## Sus scrofa XP_003128059 – UMP-CMP kinase

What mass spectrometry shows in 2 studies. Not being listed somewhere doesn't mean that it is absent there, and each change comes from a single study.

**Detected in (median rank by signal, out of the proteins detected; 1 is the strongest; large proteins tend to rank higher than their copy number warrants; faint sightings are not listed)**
* adenohypophysis: no. 570 of 2600 (1 study)
* liver: no. 520 of 1500 (1 study)

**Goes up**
* adenohypophysis of 6-month-old pigs | GHR knockout vs wild type | 2x (n=4)